== Trypanosoma cruzi ATP synthase regulation protein NCA2 (TCDM_01575) ==

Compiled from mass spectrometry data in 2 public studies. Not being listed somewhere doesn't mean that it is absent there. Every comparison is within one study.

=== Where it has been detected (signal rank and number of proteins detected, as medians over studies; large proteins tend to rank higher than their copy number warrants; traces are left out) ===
* cultured cells — rank 1500 of 3400 (2 studies, 1300 to 1700)
* cultured cells (Trypanosoma cruzi with Rattus norvegicus) — rank 1600 of 3100 (1 study)

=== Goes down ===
* Trypanosoma cruzi Sylvio X10 cell culture-derived trypomastigotes from infected H9-C2 cardiomyocyte cultures vs Trypanosoma cruzi Sylvio X10 epimastigotes from axenic culture; cell-derived trypomastigotes vs epimastigotes: 1.5-fold (n=4)